# TG 20:4_20:5_20:5

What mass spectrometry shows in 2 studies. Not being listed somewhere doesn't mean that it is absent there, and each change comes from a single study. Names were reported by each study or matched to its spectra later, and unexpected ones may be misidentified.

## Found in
whole body (Haemonchus contortus) | 1 study
blood plasma (Rattus norvegicus) | 1 study

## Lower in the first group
after meal vs before meal, control low-fat diet [blood plasma of rats fed a low-fat control diet]: 5.1-fold (n=10)
high-fat diet vs low-fat control diet, before meal [blood plasma of rats fed a high-fat diet vs blood plasma of rats fed a low-fat control diet]: 5-fold (n=10)